Title: polr2eb, DNA-directed RNA polymerases I, II, and III subunit RPABC1 in Danio rerio

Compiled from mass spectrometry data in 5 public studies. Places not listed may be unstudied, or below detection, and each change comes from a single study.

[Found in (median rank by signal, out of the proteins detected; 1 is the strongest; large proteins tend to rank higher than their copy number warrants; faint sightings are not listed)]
* endothelial cells — no. 770 of 2000 (1 study)
* PAC2 cells — no. 2200 of 6400 (1 study)
* atrium — no. 2400 of 5300 (1 study)
* ventricle — no. 2400 of 5000 (1 study)
* embryo — no. 2400 of 3800 (1 study)
* larval trunk — no. 3300 of 5700 (1 study)

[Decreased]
* zebrafish PAC2 embryonic cell line cultured cells; day 14 (stationary phase) vs day 8 (exponential phase): 1.5× (n=4)
* zebrafish PAC2 embryonic cell line cultured cells; day 18 (early stationary phase) vs day 7 (mid-exponential phase): 1.7× (n=3)